**Oxysterol-binding protein (OSBPL6), Chlorocebus sabaeus**

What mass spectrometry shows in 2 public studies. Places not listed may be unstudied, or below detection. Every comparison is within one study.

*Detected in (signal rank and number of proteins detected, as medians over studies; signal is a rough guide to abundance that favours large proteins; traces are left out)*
• Vero E6 cells (Chlorocebus sabaeus with Severe acute respiratory syndrome coronavirus 2) [#4100 of 6100 (1 study)]
• COS-7 cells [#4700 of 7900 (1 study)]
• Vero E6 cells [#4200 of 6100 (1 study)]